== Mus musculus P01663 – Ig kappa chain V-III region PC 4050 ==

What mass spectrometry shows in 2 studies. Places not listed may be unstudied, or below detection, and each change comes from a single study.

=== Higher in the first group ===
* 12 days after Trypanosoma brucei brucei infection vs before infection, in control Black mice — blood plasma of C57BL/6 (Black) mice — 9.1× (n=3)
* 12 days after Trypanosoma brucei brucei infection vs before infection, in haptoglobin-knockout mice — blood plasma of haptoglobin-knockout mice — 13× (n=3)
* malaria-associated ARDS at 7 days post-infection vs uninfected control — serum of adult male DBA/2 mice — 4.1× (n=4)
* malaria-associated ARDS at 9 days post-infection vs uninfected control — serum of adult male DBA/2 mice — 29× (n=4)
* malaria-associated ARDS at 7 days post-infection vs uninfected control — TCA/acetone-precipitated serum of adult male DBA/2 mice — 6.1× (n=4)
* malaria-associated ARDS at 9 days post-infection vs uninfected control — TCA/acetone-precipitated serum of adult male DBA/2 mice — 30× (n=4)